# Pseudomonas aeruginosa spuD – Putrescine-binding periplasmic protein SpuD

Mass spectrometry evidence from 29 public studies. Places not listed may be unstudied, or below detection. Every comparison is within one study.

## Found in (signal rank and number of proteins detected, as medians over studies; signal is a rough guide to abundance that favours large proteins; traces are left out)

- pellicle biofilm  #42 of 1800 (1 study)
- cultured cells (Pseudomonas aeruginosa with Pseudomonas phage WCHPA-P1)  #170 of 3400 (1 study)
- cultured cells  #240 of 2600 (21 studies, middle half 170 to 370)
- intracellular in epithelial cells (Pseudomonas aeruginosa with Homo sapiens)  #620 of 4200 (1 study)
- cultured cells (Pseudomonas aeruginosa with Pseudomonas phage phiKZ)  #730 of 3000 (2 studies, 720 to 740)

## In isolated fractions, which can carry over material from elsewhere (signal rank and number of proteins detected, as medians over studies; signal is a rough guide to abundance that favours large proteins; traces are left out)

- cultured cells, culture medium  #61 of 520 (2 studies, 21 to 100)
- cultured cells, membranes  #260 of 3600 (1 study)
- cultured cells, soluble fraction  #280 of 2200 (1 study)
- cultured cells, extracellular vesicles  #480 of 1800 (1 study)

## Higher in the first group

- Pseudomonas aeruginosa clinical isolate LESB58 grown in cation-adjusted Mueller-Hinton broth; hydrogen peroxide (2 h) vs untreated 2 h control: 1.8-fold (n=4)
- Pseudomonas aeruginosa PA14 liquid cultures; 6 h vs 1 h of growth: 5-fold (n=4)
- Pseudomonas aeruginosa PA14 liquid cultures; 10 h vs 1 h of growth: 2.4-fold (n=4)

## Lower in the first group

- Pseudomonas aeruginosa clinical isolate LESB58 grown in cation-adjusted Mueller-Hinton broth; aztreonam (4 h) vs untreated 4 h control: 4.6-fold (n=4)
- Pseudomonas aeruginosa clinical isolate LESB58 grown in cation-adjusted Mueller-Hinton broth; carbenicillin (4 h) vs untreated 4 h control: 2.4-fold (n=4)
- Pseudomonas aeruginosa clinical isolate LESB58 grown in cation-adjusted Mueller-Hinton broth; piperacillin (4 h) vs untreated 4 h control: 3.4-fold (n=4)
- Pseudomonas aeruginosa cultured in LB medium to early stationary phase; oxaborole-resistant mutant 11 vs wild type: 1.6-fold (n=4)
- Pseudomonas aeruginosa UCBPP-PA14 cells in MOPS minimal medium; nutrient-replete growth vs 48 h nitrogen starvation: 2.7-fold (n=4)